Title: XP_020932993.1 (microtubule-associated protein RP/EB family member 1 isoform X1), Sus scrofa

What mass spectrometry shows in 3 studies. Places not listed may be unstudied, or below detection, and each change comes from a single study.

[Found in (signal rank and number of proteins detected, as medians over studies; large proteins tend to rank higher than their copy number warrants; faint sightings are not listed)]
- muscle satellite cells — #340 of 2700 (1 study)
- skeletal muscle — #770 of 2100 (1 study)
- heart — #800 of 1700 (1 study)
- skeletal muscle (upper arm) — #910 of 1600 (1 study)
- skeletal muscle (thigh) — #1000 of 1700 (1 study)

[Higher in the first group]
- DMD exon 52 deletion vs wild type, younger than 1 week — skeletal muscle of domestic pigs — 2x (n=4)